**Trypanosoma cruzi Tc00.1047053506195.110 (Malate dehydrogenase) [Q4DXL5]**

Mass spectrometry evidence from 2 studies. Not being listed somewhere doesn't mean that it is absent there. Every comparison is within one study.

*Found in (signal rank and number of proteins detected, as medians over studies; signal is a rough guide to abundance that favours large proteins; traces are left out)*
cultured cells | no. 24 of 1900 (1 study)
cultured cells | no. 25 of 1900 (1 study)
epimastigotes | no. 210 of 7500 (1 study)
amastigotes | no. 250 of 4700 (1 study)
trypomastigotes | no. 290 of 3400 (1 study)